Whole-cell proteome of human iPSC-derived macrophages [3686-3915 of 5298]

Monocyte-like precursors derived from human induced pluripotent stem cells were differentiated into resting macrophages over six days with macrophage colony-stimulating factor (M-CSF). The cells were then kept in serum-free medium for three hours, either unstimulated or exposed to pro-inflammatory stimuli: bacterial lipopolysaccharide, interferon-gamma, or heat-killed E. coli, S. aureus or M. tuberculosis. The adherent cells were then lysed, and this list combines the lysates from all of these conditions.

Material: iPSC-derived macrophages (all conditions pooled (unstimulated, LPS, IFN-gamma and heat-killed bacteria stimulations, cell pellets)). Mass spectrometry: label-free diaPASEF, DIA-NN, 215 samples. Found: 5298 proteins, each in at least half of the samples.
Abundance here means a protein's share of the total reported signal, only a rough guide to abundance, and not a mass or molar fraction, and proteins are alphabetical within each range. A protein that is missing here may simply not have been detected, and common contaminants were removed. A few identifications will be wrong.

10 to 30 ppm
{"symbol": "ABCB10", "description": "ATP-binding cassette sub-family B member 10, mitochondrial"}
{"symbol": "ABHD6", "description": "Monoacylglycerol lipase ABHD6"}
{"symbol": "ACSF3", "description": "Malonate--CoA ligase ACSF3, mitochondrial"}
{"symbol": "AGPAT1", "description": "1-acyl-sn-glycerol-3-phosphate acyltransferase alpha"}
{"symbol": "AGTPBP1", "description": "Cytosolic carboxypeptidase 1"}
{"symbol": "AKAP8L", "description": "A-kinase anchor protein 8-like"}
{"symbol": "ALDH1B1", "description": "Aldehyde dehydrogenase X, mitochondrial"}
{"symbol": "ALDH1L2", "description": "Mitochondrial 10-formyltetrahydrofolate dehydrogenase"}
{"symbol": "ALG8", "description": "Dolichyl pyrophosphate Glc1Man9GlcNAc2 alpha-1,3-glucosyltransferase"}
{"symbol": "ANAPC7", "description": "Anaphase-promoting complex subunit 7"}
{"symbol": "ANKS1A", "description": "Ankyrin repeat and SAM domain-containing protein 1A"}
{"symbol": "AOAH", "description": "Acyloxyacyl hydrolase"}
{"symbol": "AP1S1", "description": "AP-1 complex subunit sigma-1A"}
{"symbol": "AP4B1", "description": "AP-4 complex subunit beta-1"}
{"symbol": "AP4E1", "description": "AP-4 complex subunit epsilon-1"}
{"symbol": "ARG1", "description": "Arginase-1"}
{"symbol": "ARHGEF40", "description": "Rho guanine nucleotide exchange factor 40"}
{"symbol": "ARMC1", "description": "Armadillo repeat-containing protein 1"}
{"symbol": "ARMC6", "description": "Armadillo repeat-containing protein 6"}
{"symbol": "ARRDC1", "description": "Arrestin domain-containing protein 1"}
{"symbol": "ASPSCR1", "description": "Tether containing UBX domain for GLUT4"}
{"symbol": "ATP11A", "description": "Phospholipid-transporting ATPase IH"}
{"symbol": "B3GAT3", "description": "Galactosylgalactosylxylosylprotein 3-beta-glucuronosyltransferase 3"}
{"symbol": "BAG4", "description": "BAG family molecular chaperone regulator 4"}
{"symbol": "BCL10", "description": "B-cell lymphoma/leukemia 10"}
{"symbol": "BCL7B", "description": "B-cell CLL/lymphoma 7 protein family member B"}
{"symbol": "BIRC6", "description": "Dual E2 ubiquitin-conjugating enzyme/E3 ubiquitin-protein ligase BIRC6"}
{"symbol": "BLOC1S4", "description": "Biogenesis of lysosome-related organelles complex 1 subunit 4"}
{"symbol": "BOD1L1", "description": "Biorientation of chromosomes in cell division protein 1-like 1"}
{"symbol": "BRK1", "description": "Protein BRICK1"}
{"symbol": "BTN2A1", "description": "Butyrophilin subfamily 2 member A1"}
{"symbol": "C1QB", "description": "Complement C1q subcomponent subunit B"}
{"symbol": "C5orf22", "description": "UPF0489 protein C5orf22"}
{"symbol": "CD2BP2", "description": "CD2 antigen cytoplasmic tail-binding protein 2"}
{"symbol": "CD48", "description": "CD48 antigen"}
{"symbol": "CDC34", "description": "Ubiquitin-conjugating enzyme E2 R1"}
{"symbol": "CHAMP1", "description": "Chromosome alignment-maintaining phosphoprotein 1"}
{"symbol": "CIAO3", "description": "Cytosolic iron-sulfur assembly component 3"}
{"symbol": "CLUH", "description": "Clustered mitochondria protein homolog"}
{"symbol": "CMBL", "description": "Carboxymethylenebutenolidase homolog"}
{"symbol": "CMC2", "description": "COX assembly mitochondrial protein 2 homolog"}
{"symbol": "CNTRL", "description": "Centriolin"}
{"symbol": "COMMD1", "description": "COMM domain-containing protein 1"}
{"symbol": "COMMD5", "description": "COMM domain-containing protein 5"}
{"symbol": "COQ3", "description": "Ubiquinone biosynthesis O-methyltransferase, mitochondrial"}
{"symbol": "CRTC2", "description": "CREB-regulated transcription coactivator 2"}
{"symbol": "CSF2RA", "description": "Granulocyte-macrophage colony-stimulating factor receptor subunit alpha"}
{"symbol": "DAAM1", "description": "Disheveled-associated activator of morphogenesis 1"}
{"symbol": "DAPK3", "description": "Death-associated protein kinase 3"}
{"symbol": "DCAF8", "description": "DDB1- and CUL4-associated factor 8"}
{"symbol": "DDX60L", "description": "Probable ATP-dependent RNA helicase DDX60-like"}
{"symbol": "DHRS7B", "description": "Dehydrogenase/reductase SDR family member 7B"}
{"symbol": "DHRS9", "description": "Dehydrogenase/reductase SDR family member 9"}
{"symbol": "DHTKD1", "description": "2-oxoadipate dehydrogenase complex component E1"}
{"symbol": "DHX16", "description": "Pre-mRNA-splicing factor ATP-dependent RNA helicase DHX16"}
{"symbol": "DIABLO", "description": "Diablo IAP-binding mitochondrial protein"}
{"symbol": "DIS3L2", "description": "DIS3-like exonuclease 2"}
{"symbol": "DMXL1", "description": "DmX-like protein 1"}
{"symbol": "DNAJB12", "description": "DnaJ homolog subfamily B member 12"}
{"symbol": "DNAJB14", "description": "DnaJ homolog subfamily B member 14"}
{"symbol": "DNAJC17", "description": "DnaJ homolog subfamily C member 17"}
{"symbol": "DOCK7", "description": "Dedicator of cytokinesis protein 7"}
{"symbol": "DPF2", "description": "Zinc finger protein ubi-d4"}
{"symbol": "EHD3", "description": "EH domain-containing protein 3"}
{"symbol": "ELAC2", "description": "Zinc phosphodiesterase ELAC protein 2"}
{"symbol": "EMC10", "description": "ER membrane protein complex subunit 10"}
{"symbol": "EMG1", "description": "Ribosomal RNA small subunit methyltransferase NEP1"}
{"symbol": "ENPP4", "description": "Bis(5'-adenosyl)-triphosphatase ENPP4"}
{"symbol": "EPG5", "description": "Ectopic P granules protein 5 homolog"}
{"symbol": "EXOSC2", "description": "Exosome complex component RRP4"}
{"symbol": "FCHSD1", "description": "F-BAR and double SH3 domains protein 1"}
{"symbol": "FERRY3", "description": "Ferry endosomal RAB5 effector complex subunit 3"}
{"symbol": "FRG1", "description": "Protein FRG1"}
{"symbol": "GADD45GIP1", "description": "Large ribosomal subunit protein mL64"}
{"symbol": "GATAD2A", "description": "Transcriptional repressor p66-alpha"}
{"symbol": "GATAD2B", "description": "Transcriptional repressor p66-beta"}
{"symbol": "GCC1", "description": "GRIP and coiled-coil domain-containing protein 1"}
{"symbol": "GGPS1", "description": "Geranylgeranyl pyrophosphate synthase"}
{"symbol": "GIT1", "description": "ARF GTPase-activating protein GIT1"}
{"symbol": "GLIPR1", "description": "Glioma pathogenesis-related protein 1"}
{"symbol": "GNL2", "description": "Nucleolar GTP-binding protein 2"}
{"symbol": "GNPDA2", "description": "Glucosamine-6-phosphate deaminase 2"}
{"symbol": "GSTT2/GSTT2B", "description": "Glutathione S-transferase theta-2"}
{"symbol": "GTF2E2", "description": "Transcription initiation factor IIE subunit beta"}
{"symbol": "HDAC6", "description": "Protein deacetylase HDAC6"}
{"symbol": "HEATR5A", "description": "HEAT repeat-containing protein 5A"}
{"symbol": "HGSNAT", "description": "Heparan-alpha-glucosaminide N-acetyltransferase"}
{"symbol": "HNRNPCL3/HNRNPCL1/HNRNPCL4", "description": "Heterogeneous nuclear ribonucleoprotein C-like 3"}
{"symbol": "HPS3", "description": "BLOC-2 complex member HPS3"}
{"symbol": "HPS5", "description": "BLOC-2 complex member HPS5"}
{"symbol": "IFI44", "description": "Interferon-induced protein 44"}
{"symbol": "INTS1", "description": "Integrator complex subunit 1"}
{"symbol": "IPO8", "description": "Importin-8"}
{"symbol": "IREB2", "description": "Iron-responsive element-binding protein 2"}
{"symbol": "IRF9", "description": "Interferon regulatory factor 9"}
{"symbol": "ISY1", "description": "Pre-mRNA-splicing factor ISY1 homolog"}
{"symbol": "ITPRIP", "description": "Inositol 1,4,5-trisphosphate receptor-interacting protein"}
{"symbol": "JMJD6", "description": "Bifunctional arginine demethylase and lysyl-hydroxylase JMJD6"}
{"symbol": "JPT1", "description": "Jupiter microtubule associated homolog 1"}
{"symbol": "LEO1", "description": "RNA polymerase-associated protein LEO1"}
{"symbol": "LIMK1", "description": "LIM domain kinase 1"}
{"symbol": "LPCAT1", "description": "Lysophosphatidylcholine acyltransferase 1"}
{"symbol": "LSM14A", "description": "Protein LSM14 homolog A"}
{"symbol": "LYRM7", "description": "Complex III assembly factor LYRM7"}
{"symbol": "MAN2B2", "description": "Epididymis-specific alpha-mannosidase"}
{"symbol": "MAN2C1", "description": "Alpha-mannosidase 2C1"}
{"symbol": "MAP2K3", "description": "Dual specificity mitogen-activated protein kinase kinase 3"}
{"symbol": "MCC", "description": "Colorectal mutant cancer protein"}
{"symbol": "MCM3", "description": "DNA replication licensing factor MCM3"}
{"symbol": "MCM5", "description": "DNA replication licensing factor MCM5"}
{"symbol": "METTL1", "description": "tRNA (guanine-N(7)-)-methyltransferase"}
{"symbol": "MFF", "description": "Mitochondrial fission factor"}
{"symbol": "MMS19", "description": "MMS19 nucleotide excision repair protein homolog"}
{"symbol": "MRI1", "description": "Methylthioribose-1-phosphate isomerase"}
{"symbol": "MRPL1", "description": "Large ribosomal subunit protein uL1m"}
{"symbol": "MRPL23", "description": "Large ribosomal subunit protein uL23m"}
{"symbol": "MRPL3", "description": "Large ribosomal subunit protein uL3m"}
{"symbol": "MRPL54", "description": "Large ribosomal subunit protein mL54"}
{"symbol": "MRPL57", "description": "Large ribosomal subunit protein mL63"}
{"symbol": "MRPS15", "description": "Small ribosomal subunit protein uS15m"}
{"symbol": "MTFMT", "description": "Methionyl-tRNA formyltransferase, mitochondrial"}
{"symbol": "MTIF2", "description": "Translation initiation factor IF-2, mitochondrial"}
{"symbol": "MTSS1", "description": "Protein MTSS 1"}
{"symbol": "MVK", "description": "Mevalonate kinase"}
{"symbol": "NAT1", "description": "Arylamine N-acetyltransferase 1"}
{"symbol": "NAT10", "description": "RNA cytidine acetyltransferase"}
{"symbol": "NFATC1", "description": "Nuclear factor of activated T-cells, cytoplasmic 1"}
{"symbol": "NFX1", "description": "Transcriptional repressor NF-X1"}
{"symbol": "NOSIP", "description": "Nitric oxide synthase-interacting protein"}
{"symbol": "NSA2", "description": "Ribosome biogenesis protein NSA2 homolog"}
{"symbol": "NT5C3A", "description": "Cytosolic 5'-nucleotidase 3A"}
{"symbol": "NTMT1", "description": "N-terminal Xaa-Pro-Lys N-methyltransferase 1"}
{"symbol": "OCRL", "description": "Inositol polyphosphate 5-phosphatase OCRL"}
{"symbol": "OSBPL3", "description": "Oxysterol-binding protein-related protein 3"}
{"symbol": "OSTM1", "description": "Osteopetrosis-associated transmembrane protein 1"}
{"symbol": "OXA1L", "description": "Mitochondrial inner membrane protein OXA1L"}
{"symbol": "OXCT1", "description": "Succinyl-CoA:3-ketoacid coenzyme A transferase 1, mitochondrial"}
{"symbol": "OXSM", "description": "3-oxoacyl-[acyl-carrier-protein] synthase, mitochondrial"}
{"symbol": "PAG1", "description": "Phosphoprotein associated with glycosphingolipid-enriched microdomains 1"}
{"symbol": "PBRM1", "description": "Protein polybromo-1"}
{"symbol": "PCCA", "description": "Propionyl-CoA carboxylase alpha chain, mitochondrial"}
{"symbol": "PECR", "description": "Peroxisomal trans-2-enoyl-CoA reductase"}
{"symbol": "PEX11B", "description": "Peroxisomal membrane protein 11B"}
{"symbol": "PIKFYVE", "description": "1-phosphatidylinositol 3-phosphate 5-kinase"}
{"symbol": "PIP4P2", "description": "Type 2 phosphatidylinositol 4,5-bisphosphate 4-phosphatase"}
{"symbol": "PLA2G7", "description": "Platelet-activating factor acetylhydrolase"}
{"symbol": "POGLUT3", "description": "Protein O-glucosyltransferase 3"}
{"symbol": "POLRMT", "description": "DNA-directed RNA polymerase, mitochondrial"}
{"symbol": "POM121", "description": "Nuclear envelope pore membrane protein POM 121"}
{"symbol": "PPP1R10", "description": "Serine/threonine-protein phosphatase 1 regulatory subunit 10"}
{"symbol": "PPP2R5A", "description": "Serine/threonine-protein phosphatase 2A 56 kDa regulatory subunit alpha isoform"}
{"symbol": "PRPF38A", "description": "Pre-mRNA-splicing factor 38A"}
{"symbol": "PSME3IP1", "description": "PSME3-interacting protein"}
{"symbol": "PSMG3", "description": "Proteasome assembly chaperone 3"}
{"symbol": "PUS1", "description": "Pseudouridylate synthase 1 homolog"}
{"symbol": "RAB22A", "description": "Ras-related protein Rab-22A"}
{"symbol": "RAB24", "description": "Ras-related protein Rab-24"}
{"symbol": "RAB28", "description": "Ras-related protein Rab-28"}
{"symbol": "RABEP2", "description": "Rab GTPase-binding effector protein 2"}
{"symbol": "RALA", "description": "Ras-related protein Ral-A"}
{"symbol": "RALGAPB", "description": "Ral GTPase-activating protein subunit beta"}
{"symbol": "RCN2", "description": "Reticulocalbin-2"}
{"symbol": "RCN3", "description": "Reticulocalbin-3"}
{"symbol": "RNF13", "description": "E3 ubiquitin-protein ligase RNF13"}
{"symbol": "RNF31", "description": "E3 ubiquitin-protein ligase RNF31"}
{"symbol": "RPP25", "description": "Ribonuclease P protein subunit p25"}
{"symbol": "SAT2", "description": "Thialysine N-epsilon-acetyltransferase"}
{"symbol": "SBF1", "description": "Myotubularin-related protein 5"}
{"symbol": "SDR39U1", "description": "Epimerase family protein SDR39U1"}
{"symbol": "SENP5", "description": "Sentrin-specific protease 5"}
{"symbol": "SHKBP1", "description": "SH3KBP1-binding protein 1"}
{"symbol": "SLC29A3", "description": "Equilibrative nucleoside transporter 3"}
{"symbol": "SLC2A13", "description": "Proton myo-inositol cotransporter"}
{"symbol": "SLC46A1", "description": "Proton-coupled folate transporter"}
{"symbol": "SLC4A1AP", "description": "Kanadaptin"}
{"symbol": "SLC8A1", "description": "Sodium/calcium exchanger 1"}
{"symbol": "SMAD2", "description": "Mothers against decapentaplegic homolog 2"}
{"symbol": "SNCG", "description": "Gamma-synuclein"}
{"symbol": "SPARC", "description": "SPARC"}
{"symbol": "SRGN", "description": "Serglycin"}
{"symbol": "SRPK2", "description": "SRSF protein kinase 2"}
{"symbol": "STAU2", "description": "Double-stranded RNA-binding protein Staufen homolog 2"}
{"symbol": "SYAP1", "description": "Synapse-associated protein 1"}
{"symbol": "TACO1", "description": "Translational activator of cytochrome c oxidase 1"}
{"symbol": "TAMM41", "description": "Phosphatidate cytidylyltransferase, mitochondrial"}
{"symbol": "TAPBPL", "description": "Tapasin-related protein"}
{"symbol": "TBK1", "description": "Serine/threonine-protein kinase TBK1"}
{"symbol": "TECPR1", "description": "Tectonin beta-propeller repeat-containing protein 1"}
{"symbol": "TGFBRAP1", "description": "Transforming growth factor-beta receptor-associated protein 1"}
{"symbol": "THEM6", "description": "Protein THEM6"}
{"symbol": "THOC3", "description": "THO complex subunit 3"}
{"symbol": "TIMP1", "description": "Metalloproteinase inhibitor 1"}
{"symbol": "TMC6", "description": "Transmembrane channel-like protein 6"}
{"symbol": "TMEM68", "description": "DGAT1/2-independent enzyme synthesizing storage lipids"}
{"symbol": "TMLHE", "description": "Trimethyllysine dioxygenase, mitochondrial"}
{"symbol": "TMSB4X", "description": "Thymosin beta-4"}
{"symbol": "TNFAIP3", "description": "Tumor necrosis factor alpha-induced protein 3"}
{"symbol": "TNFAIP6", "description": "Tumor necrosis factor-inducible gene 6 protein"}
{"symbol": "TNKS1BP1", "description": "182 kDa tankyrase-1-binding protein"}
{"symbol": "TP53BP1", "description": "TP53-binding protein 1"}
{"symbol": "TP53BP2", "description": "Apoptosis-stimulating of p53 protein 2"}
{"symbol": "TP53I11", "description": "Tumor protein p53-inducible protein 11"}
{"symbol": "TRAFD1", "description": "TRAF-type zinc finger domain-containing protein 1"}
{"symbol": "TRAPPC10", "description": "Trafficking protein particle complex subunit 10"}
{"symbol": "TRAPPC2/TRAPPC2B", "description": "Trafficking protein particle complex subunit 2"}
{"symbol": "TREX1", "description": "Three-prime repair exonuclease 1"}
{"symbol": "TRIM36", "description": "E3 ubiquitin-protein ligase TRIM36"}
{"symbol": "TRIP11", "description": "Thyroid receptor-interacting protein 11"}
{"symbol": "TRPV4", "description": "Transient receptor potential cation channel subfamily V member 4"}
{"symbol": "TTC4", "description": "Tetratricopeptide repeat protein 4"}
{"symbol": "TTL", "description": "Tubulin--tyrosine ligase"}
{"symbol": "UACA", "description": "Uveal autoantigen with coiled-coil domains and ankyrin repeats"}
{"symbol": "UBASH3B", "description": "Ubiquitin-associated and SH3 domain-containing protein B"}
{"symbol": "UBE2R2", "description": "Ubiquitin-conjugating enzyme E2 R2"}
{"symbol": "UBE4B", "description": "Ubiquitin conjugation factor E4 B"}
{"symbol": "UEVLD", "description": "Ubiquitin-conjugating enzyme E2 variant 3"}
{"symbol": "UTRN", "description": "Utrophin"}
{"symbol": "VPS51", "description": "Vacuolar protein sorting-associated protein 51 homolog"}
{"symbol": "VRK2", "description": "Serine/threonine-protein kinase VRK2"}
{"symbol": "WAC", "description": "WW domain-containing adapter protein with coiled-coil"}
{"symbol": "WDR13", "description": "WD repeat-containing protein 13"}
{"symbol": "WDR33", "description": "pre-mRNA 3' end processing protein WDR33"}
{"symbol": "XPO4", "description": "Exportin-4"}
{"symbol": "YOD1", "description": "Ubiquitin thioesterase OTU1"}
{"symbol": "YPEL5", "description": "Protein yippee-like 5"}
{"symbol": "YTHDC1", "description": "YTH domain-containing protein 1"}
{"symbol": "YY1", "description": "Transcriptional repressor protein YY1"}
{"symbol": "ZMYND8", "description": "MYND-type zinc finger-containing chromatin reader ZMYND8"}
{"symbol": "ZNF598", "description": "E3 ubiquitin-protein ligase ZNF598"}
{"symbol": "ZNF622", "description": "Cytoplasmic 60S subunit biogenesis factor ZNF622"}